**TES, Testin, Canis lupus**

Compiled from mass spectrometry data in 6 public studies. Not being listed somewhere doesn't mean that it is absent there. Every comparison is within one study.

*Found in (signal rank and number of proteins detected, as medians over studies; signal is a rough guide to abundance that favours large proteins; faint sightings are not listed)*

* SI-6 cells (Canis lupus familiaris with Influenza A virus) [#180 of 1300 (1 study)]
* MDCK cells (Canis lupus familiaris with Influenza A virus) [#190 of 1300 (1 study)]
* endothelial colony-forming cells [#1500 of 7200 (1 study)]

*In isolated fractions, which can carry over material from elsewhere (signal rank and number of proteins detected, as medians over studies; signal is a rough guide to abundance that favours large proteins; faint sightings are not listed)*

* MDCK cells, extracellular vesicles [#140 of 780 (1 study)]
* distal colon, mucus [#1100 of 3600 (1 study)]

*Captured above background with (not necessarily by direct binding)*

* OSBP-TurboID vs wild-type cells without TurboID [streptavidin pull-downs from canine MDCK cells stably expressing OSBP-TurboID-HA vs streptavidin pull-downs from wild-type canine MDCK cells without TurboID]: 20x (n=3)
* Pals1-APEX2-EGFP with H2O2 (0 min) vs no-peroxide control [streptavidin pull-downs of APEX2 proximity-labelled proteins from MDCK-II cells]: 4.9x (n=3)